**A0A287GFQ2 (Uncharacterized protein) in Hordeum vulgare**

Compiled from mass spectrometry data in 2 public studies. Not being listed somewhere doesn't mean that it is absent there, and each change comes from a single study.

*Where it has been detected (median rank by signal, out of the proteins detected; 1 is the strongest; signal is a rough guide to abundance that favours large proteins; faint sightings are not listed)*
• root tip [rank 380 of 3900 (1 study)]
• root [rank 300 of 1900 (1 study)]
• shoot [rank 580 of 1800 (1 study)]

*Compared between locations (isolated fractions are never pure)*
• Hordeum vulgare | shoot vs root, untreated | 2-fold lower (n=3)